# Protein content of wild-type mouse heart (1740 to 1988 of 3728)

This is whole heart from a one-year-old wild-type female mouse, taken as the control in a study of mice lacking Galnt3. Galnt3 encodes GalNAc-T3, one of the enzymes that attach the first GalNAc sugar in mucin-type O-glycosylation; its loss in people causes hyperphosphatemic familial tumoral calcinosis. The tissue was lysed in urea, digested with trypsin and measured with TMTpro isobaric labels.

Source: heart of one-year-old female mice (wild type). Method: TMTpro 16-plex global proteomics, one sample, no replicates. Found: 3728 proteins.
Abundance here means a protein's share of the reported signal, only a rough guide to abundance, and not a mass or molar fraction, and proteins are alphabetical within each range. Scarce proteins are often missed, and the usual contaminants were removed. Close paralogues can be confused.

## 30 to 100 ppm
* Abcb10 (ATP-binding cassette sub-family B member 10, mitochondrial)
* Abcb1a (ATP-dependent translocase ABCB1)
* Abcc9 (ATP-binding cassette sub-family C member 9)
* Ablim2 (Actin-binding LIM protein 2)
* Adam10 (Disintegrin and metalloproteinase domain-containing protein 10)
* Adprh (ADP-ribosylhydrolase ARH1)
* Agfg1 (Arf-GAP domain and FG repeat-containing protein 1)
* Agxt2 (Alanine--glyoxylate aminotransferase 2, mitochondrial)
* Aip (AH receptor-interacting protein)
* Alg2 (Alpha-1,3/1,6-mannosyltransferase ALG2)
* Ankfy1 (Rabankyrin-5)
* Anp32b (Acidic leucine-rich nuclear phosphoprotein 32 family member B)
* Apoc3 (Apolipoprotein C-III)
* Arap1 (Arf-GAP with Rho-GAP domain, ANK repeat and PH domain-containing protein 1)
* Arf4 (ADP-ribosylation factor 4)
* Arhgef1 (Rho guanine nucleotide exchange factor 1)
* Arhgef7 (Rho guanine nucleotide exchange factor 7)
* Arl6ip5 (PRA1 family protein 3)
* Arpc5l (Actin-related protein 2/3 complex subunit 5-like protein)
* Atg7 (Ubiquitin-like modifier-activating enzyme ATG7)
* Atp11c (Phospholipid-transporting ATPase 11C)
* Atxn2 (Ataxin-2)
* Bcl2l1 (Bcl-2-like protein 1)
* Bola1 (BolA-like protein 1)
* Bsdc1 (BSD domain-containing protein 1)
* Bub3 (Mitotic checkpoint protein BUB3)
* Bzw2 (eIF5-mimic protein 1)
* Cab39l (Calcium-binding protein 39-like)
* Camk1 (Calcium/calmodulin-dependent protein kinase type 1)
* Carhsp1 (Calcium-regulated heat stable protein 1)
* Ccar2 (Cell cycle and apoptosis regulator protein 2)
* Cdhr2 (Cadherin-related family member 2)
* Cdk5 (Cyclin-dependent kinase 5)
* Cep131 (Centrosomal protein of 131 kDa)
* Chchd4 (Mitochondrial intermembrane space import and assembly protein 40)
* Chmp2a (Charged multivesicular body protein 2a)
* Cirbp (Cold-inducible RNA-binding protein)
* Cobll1 (Cordon-bleu protein-like 1)
* Cox7a2l (Cytochrome c oxidase subunit 7A2-like, mitochondrial)
* Cryzl1 (Quinone oxidoreductase-like protein 1)
* Ctnnbl1 (Beta-catenin-like protein 1)
* Ctsh (Pro-cathepsin H)
* Cyb5r1 (NADH-cytochrome b5 reductase 1)
* Cyp2j5 (Cytochrome P450 2J5)
* Cyp51a1 (Lanosterol 14-alpha demethylase)
* Ddx42 (ATP-dependent RNA helicase DDX42)
* Dera (Deoxyribose-phosphate aldolase)
* Dhfr (Dihydrofolate reductase)
* Dnajb1 (DnaJ homolog subfamily B member 1)
* Dnajb6 (DnaJ homolog subfamily B member 6)
* Dock7 (Dedicator of cytokinesis protein 7)
* Drg1 (Developmentally-regulated GTP-binding protein 1)
* Drg2 (Developmentally-regulated GTP-binding protein 2)
* Dsg2 (Desmoglein-2)
* Dtx3l (E3 ubiquitin-protein ligase DTX3L)
* Dynll1 (Dynein light chain 1, cytoplasmic)
* Edf1 (Endothelial differentiation-related factor 1)
* Eif1 (Eukaryotic translation initiation factor 1)
* Eif2a (Eukaryotic translation initiation factor 2A)
* Eif3k (Eukaryotic translation initiation factor 3 subunit K)
* Eif3m (Eukaryotic translation initiation factor 3 subunit M)
* Eif4e (Eukaryotic translation initiation factor 4E)
* Eif5b (Eukaryotic translation initiation factor 5B)
* Emd (Emerin)
* Enoph1 (Enolase-phosphatase E1)
* Entpd1 (Ectonucleoside triphosphate diphosphohydrolase 1)
* Epn1 (Epsin-1)
* Eps8l2 (Epidermal growth factor receptor kinase substrate 8-like protein 2)
* Erc1 (ELKS/Rab6-interacting/CAST family member 1)
* Ethe1 (Persulfide dioxygenase ETHE1, mitochondrial)
* Exoc8 (Exocyst complex component 8)
* Fam98a (Protein FAM98A)
* Fam98b (Protein FAM98B)
* Fdxr (NADPH:adrenodoxin oxidoreductase, mitochondrial)
* Fetub (Fetuin-B)
* Fkbp2 (Peptidyl-prolyl cis-trans isomerase FKBP2)
* Fmnl1 (Formin-like protein 1)
* Fyco1 (FYVE and coiled-coil domain-containing protein 1)
* Gaa (Lysosomal alpha-glucosidase)
* Gapvd1 (GTPase-activating protein and VPS9 domain-containing protein 1)
* Gbe1 (1,4-alpha-glucan-branching enzyme)
* Gcsh (Glycine cleavage system H protein, mitochondrial)
* Gfm2 (Ribosome-releasing factor 2, mitochondrial)
* Ggt5 (Glutathione hydrolase 5 proenzyme)
* Glb1 (Beta-galactosidase)
* Gng5 (Guanine nucleotide-binding protein G(I)/G(S)/G(O) subunit gamma-5)
* Gns (N-acetylglucosamine-6-sulfatase)
* Golga4 (Golgin subfamily A member 4)
* Gp1bb (Platelet glycoprotein Ib beta chain)
* Gstt3 (Glutathione S-transferase theta-3)
* Guk1 (Guanylate kinase)
* H2-D1 (H-2 class I histocompatibility antigen, D-B alpha chain)
* Hdac1 (Histone deacetylase 1)
* Hdgfl3 (Hepatoma-derived growth factor-related protein 3)
* Hexa (Beta-hexosaminidase subunit alpha)
* Hgs (Hepatocyte growth factor-regulated tyrosine kinase substrate)
* Hm13 (Signal peptide peptidase)
* Hmgn5 (High mobility group nucleosome-binding domain-containing protein 5)
* Hnrnpdl (Heterogeneous nuclear ribonucleoprotein D-like)
* Hook3 (Protein Hook homolog 3)
* Hpcal1 (Hippocalcin-like protein 1)
* Hscb (Iron-sulfur cluster co-chaperone protein HscB)
* Hsd17b11 (Estradiol 17-beta-dehydrogenase 11)
* Hspb7 (Heat shock protein beta-7)
* Ilkap (Integrin-linked kinase-associated serine/threonine phosphatase 2C)
* Inpp5k (Inositol polyphosphate 5-phosphatase K)
* Ipo9 (Importin-9)
* Isca2 (Iron-sulfur cluster assembly 2 homolog, mitochondrial)
* Itgav (Integrin alpha-V)
* Itih3 (Inter-alpha-trypsin inhibitor heavy chain H3)
* Jchain (Immunoglobulin J chain)
* Kgd4 (Alpha-ketoglutarate dehydrogenase component 4)
* Kif13a (Kinesin-like protein KIF13A)
* Lamp2 (Lysosome-associated membrane glycoprotein 2)
* Limd1 (LIM domain-containing protein 1)
* Lin7a (Protein lin-7 homolog A)
* Lipe (Hormone-sensitive lipase)
* Lxn (Latexin)
* M6pr (Cation-dependent mannose-6-phosphate receptor)
* Magohb (Protein mago nashi homolog 2)
* Man2a1 (Alpha-mannosidase 2)
* Man2b1 (Lysosomal alpha-mannosidase)
* Map2k6 (Dual specificity mitogen-activated protein kinase kinase 6)
* Mapk14 (Mitogen-activated protein kinase 14)
* Mbl2 (Mannose-binding protein C)
* Mcat (Malonyl-CoA-acyl carrier protein transacylase, mitochondrial)
* Mcu (Calcium uniporter protein, mitochondrial)
* Memo1 (Protein MEMO1)
* Mff (Mitochondrial fission factor)
* Mfn2 (Mitofusin-2)
* Mix23 (Protein MIX23)
* Mob1b (MOB kinase activator 1B)
* Mob4 (MOB-like protein phocein)
* Mrps26 (Small ribosomal subunit protein mS26)
* Mta2 (Metastasis-associated protein MTA2)
* Mycbp (c-Myc-binding protein)
* Naa15 (N-alpha-acetyltransferase 15, NatA auxiliary subunit)
* Ncstn (Nicastrin)
* Ndrg3 (Protein NDRG3)
* Nherf2 (Na(+)/H(+) exchange regulatory cofactor NHE-RF2)
* Nhlrc2 (NHL repeat-containing protein 2)
* Nit1 (Deaminated glutathione amidase)
* Nop56 (Nucleolar protein 56)
* Npepl1 (Probable aminopeptidase NPEPL1)
* Nrbp1 (Nuclear receptor-binding protein)
* Nt5c (5'(3')-deoxyribonucleotidase, cytosolic type)
* Nubpl (Iron-sulfur cluster transfer protein NUBPL)
* Nup62 (Nuclear pore glycoprotein p62)
* Oga (Protein O-GlcNAcase)
* Osbpl6 (Oxysterol-binding protein-related protein 6)
* P01644 (Ig kappa chain V-V region HP R16.7)
* Palld (Palladin)
* Parp1 (Poly [ADP-ribose] polymerase 1)
* Pbld1 (Phenazine biosynthesis-like domain-containing protein 1)
* Pbxip1 (Pre-B-cell leukemia transcription factor-interacting protein 1)
* Pcnp (PEST proteolytic signal-containing nuclear protein)
* Pde1b (Dual specificity calcium/calmodulin-dependent 3',5'-cyclic nucleotide phosphodiesterase 1B)
* Pdp1 ([Pyruvate dehydrogenase [acetyl-transferring]]-phosphatase 1, mitochondrial)
* Pfas (Phosphoribosylformylglycinamidine synthase)
* Pfdn2 (Prefoldin subunit 2)
* Pfdn5 (Prefoldin subunit 5)
* Pir (Pirin)
* Plcd1 (1-phosphatidylinositol 4,5-bisphosphate phosphodiesterase delta-1)
* Plekho2 (Pleckstrin homology domain-containing family O member 2)
* Plxna4 (Plexin-A4)
* Popdc2 (Popeye domain-containing protein 2)
* Ppp1r14a (Protein phosphatase 1 regulatory subunit 14A)
* Ppp2r5a (Serine/threonine-protein phosphatase 2A 56 kDa regulatory subunit alpha isoform)
* Ppp2r5e (Serine/threonine-protein phosphatase 2A 56 kDa regulatory subunit epsilon isoform)
* Prkca (Protein kinase C alpha type)
* Prkcd (Protein kinase C delta type)
* Prkg1 (cGMP-dependent protein kinase 1)
* Prrc1 (Protein PRRC1)
* Psmd9 (26S proteasome non-ATPase regulatory subunit 9)
* Ptgis (Prostacyclin synthase)
* Ptk2 (Focal adhesion kinase 1)
* Rab11fip5 (Rab11 family-interacting protein 5)
* Rab3ip (Rab-3A-interacting protein)
* Rab5b (Ras-related protein Rab-5B)
* Rab8a (Ras-related protein Rab-8A)
* Rab8b (Ras-related protein Rab-8B)
* Rabgap1 (Rab GTPase-activating protein 1)
* Ralgapb (Ral GTPase-activating protein subunit beta)
* Rasa3 (Ras GTPase-activating protein 3)
* Rbm14 (RNA-binding protein 14)
* Rbm39 (RNA-binding protein 39)
* Rbm8a (RNA-binding protein 8A)
* Rbmxl1 (RNA binding motif protein, X-linked-like-1)
* Rbp1 (Retinol-binding protein 1)
* Rbp4 (Retinol-binding protein 4)
* Rbpms (RNA-binding protein with multiple splicing)
* Rp2 (Protein XRP2)
* Rpl22 (Large ribosomal subunit protein eL22)
* Rpl32 (Large ribosomal subunit protein eL32)
* Rpl36a (Large ribosomal subunit protein eL42)
* Rpl38 (Large ribosomal subunit protein eL38)
* Rps14 (Small ribosomal subunit protein uS11)
* Rps26 (Small ribosomal subunit protein eS26)
* Rwdd1 (RWD domain-containing protein 1)
* Sae1 (SUMO-activating enzyme subunit 1)
* Sar1a (Small COPII coat GTPase SAR1A)
* Sbds (Ribosome maturation protein SBDS)
* Scamp2 (Secretory carrier-associated membrane protein 2)
* Scarb2 (Lysosome membrane protein 2)
* Scrib (Protein scribble homolog)
* Scrn2 (Secernin-2)
* Sec13 (Protein SEC13 homolog)
* Serping1 (Plasma protease C1 inhibitor)
* Setd3 (Actin-histidine N-methyltransferase)
* Sh3gl1 (Endophilin-A2)
* Sh3kbp1 (SH3 domain-containing kinase-binding protein 1)
* Slc14a1 (Urea transporter 1)
* Slc25a15 (Mitochondrial ornithine transporter 1)
* Slc25a42 (Mitochondrial coenzyme A transporter SLC25A42)
* Slc25a46 (Mitochondrial outer membrane protein SLC25A46)
* Slc3a1 (Amino acid transporter heavy chain SLC3A1)
* Snap23 (Synaptosomal-associated protein 23)
* Snx12 (Sorting nexin-12)
* Spcs3 (Signal peptidase complex subunit 3)
* Speg (Striated muscle-specific serine/threonine-protein kinase)
* Srp68 (Signal recognition particle subunit SRP68)
* Srsf2 (Serine/arginine-rich splicing factor 2)
* Ssbp1 (Single-stranded DNA-binding protein, mitochondrial)
* Ssr4 (Translocon-associated protein subunit delta)
* Ssrp1 (FACT complex subunit SSRP1)
* Stim2 (Stromal interaction molecule 2)
* Stx7 (Syntaxin-7)
* Sumo2 (Small ubiquitin-related modifier 2)
* Syne2 (Nesprin-2)
* Tars3 (Threonine--tRNA ligase 2, cytoplasmic)
* Tcea1 (Transcription elongation factor A protein 1)
* Tefm (Transcription elongation factor, mitochondrial)
* Thumpd1 (THUMP domain-containing protein 1)
* Tial1 (Nucleolysin TIAR)
* Timmdc1 (Complex I assembly factor TIMMDC1, mitochondrial)
* Tm9sf2 (Transmembrane 9 superfamily member 2)
* Tmem33 (Transmembrane protein 33)
* Tor1aip1 (Torsin-1A-interacting protein 1)
* Tor1b (Torsin-1B)
* Trappc4 (Trafficking protein particle complex subunit 4)
* U2surp (U2 snRNP-associated SURP motif-containing protein)
* Ubqln2 (Ubiquilin-2)
* Ubxn1 (UBX domain-containing protein 1)
* Ufd1 (Ubiquitin recognition factor in ER-associated degradation protein 1)
* Usp24 (Ubiquitin carboxyl-terminal hydrolase 24)
* Vac14 (Protein VAC14 homolog)
* Wasf2 (Actin-binding protein WASF2)
* Xpo7 (Exportin-7)
* Yme1l1 (ATP-dependent zinc metalloprotease YME1L1)